Protein S100-A10 (S100A10) in Sus scrofa

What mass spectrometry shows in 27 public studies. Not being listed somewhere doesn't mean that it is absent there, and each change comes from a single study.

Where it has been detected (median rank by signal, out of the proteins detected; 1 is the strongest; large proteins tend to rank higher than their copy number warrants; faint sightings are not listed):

• pancreatic ductal organoids [#51 of 8300 (1 study)]
• anterior pituitary cells [#73 of 6400 (1 study)]
• lung [#120 of 4200 (2 studies, 49 to 190)]
• breast [#99 of 2200 (1 study)]
• lung [#180 of 4600 (1 study)]
• airway leukocytes [#170 of 2400 (1 study)]
• peripheral blood mononuclear cells [#200 of 2800 (1 study)]
• lung lower lobe [#220 of 3200 (1 study)]
• lung upper lobe [#220 of 2900 (1 study)]
• IPEC-J2 cells (Sus scrofa with Salmonella enterica) [#260 of 2100 (1 study)]
• longissimus dorsi muscle [#460 of 5100 (1 study)]
• endometrium [#510 of 5100 (1 study)]
• IPEC-J2 cells [#320 of 2000 (1 study)]
• proximal colon [#440 of 3500 (1 study)]
• fermented sausage (Sus scrofa with Lactococcus lactis) [#340 of 1900 (1 study)]
• right atrium [#630 of 5200 (1 study)]
• heart [#430 of 2400 (1 study)]
• left atrium [#640 of 5200 (1 study)]
• small intestine submucosa [#360 of 1300 (1 study)]
• glomerulus [#390 of 1400 (1 study)]
• right ventricle [#780 of 5000 (1 study)]
• distal colon [#680 of 3200 (1 study)]
• cecum [#720 of 3500 (1 study)]
• left ventricle [#860 of 5000 (1 study)]
• skeletal muscle [#550 of 1900 (2 studies, 510 to 590)]
• vocal fold [#510 of 1600 (1 study)]
• duodenum [#760 of 3500 (1 study)]
• heart left ventricle [#740 of 2400 (2 studies, 690 to 780)]
• pancreas [#1300 of 6500 (2 studies, 1200 to 1400)]
• heart [#810 of 1400 (1 study)]
• liver [#2100 of 5600 (1 study)]
• pituitary gland [#2700 of 6400 (1 study)]

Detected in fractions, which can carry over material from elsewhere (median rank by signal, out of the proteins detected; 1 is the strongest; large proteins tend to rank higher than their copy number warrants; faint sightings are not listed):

• gastric parietal cells, tubulovesicles [#140 of 2400 (1 study)]
• gastric parietal cells, stimulation-associated vesicles [#170 of 2400 (1 study)]
• breast, decellularized extracellular matrix [#190 of 1300 (1 study)]
• artery, decellularized extracellular matrix [#660 of 2400 (1 study)]

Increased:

• 240 days vs 60 days of age [backfat of Ningxiang barrow pigs]: 1.7× (n=3)
• 360 days vs 60 days of age [backfat of Ningxiang barrow pigs]: 2.2× (n=3)
• Duchenne muscular dystrophy model (DMD exon 52 deletion) vs wild type [skeletal muscle (tibialis cranialis) of 3.5-month-old pigs]: 2× (n=3)

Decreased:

• 6 months vs 0 months old, small-body Lijiang pigs [longissimus dorsi muscle of small-body Lijiang pigs]: 2.6× (n=3)